== h2afy2 – Core histone macro-H2A in Danio rerio ==

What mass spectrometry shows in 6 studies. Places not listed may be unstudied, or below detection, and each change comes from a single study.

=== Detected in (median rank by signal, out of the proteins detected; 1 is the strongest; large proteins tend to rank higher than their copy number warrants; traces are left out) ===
* larva: rank 150 of 1300 (1 study)
* endothelial cells: rank 320 of 2000 (1 study)
* heart ventricle: rank 250 of 440 (1 study)
* larval trunk: rank 1000 of 5700 (1 study)
* eye: rank 330 of 560 (1 study)
* atrium: rank 1200 of 5300 (1 study)
* ventricle: rank 1300 of 5000 (1 study)